## PPDK_N domain-containing protein (LOC100788421) in Glycine max

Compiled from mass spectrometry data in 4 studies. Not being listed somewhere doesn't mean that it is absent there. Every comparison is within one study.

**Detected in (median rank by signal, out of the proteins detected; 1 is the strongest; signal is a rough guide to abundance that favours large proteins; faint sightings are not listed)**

- radicle | no. 1200 of 3100 (1 study)
- alternative protein food | no. 2200 of 4300 (1 study)
- root | no. 3200 of 5500 (1 study)
- leaf | no. 3600 of 7200 (1 study)

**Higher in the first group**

- roots including hypocotyl of 4-day-old soybean seedlings, flooding-tolerant mutant line; flooding (2 days) vs non-flooded, in mutant line: 1.8× (n=3)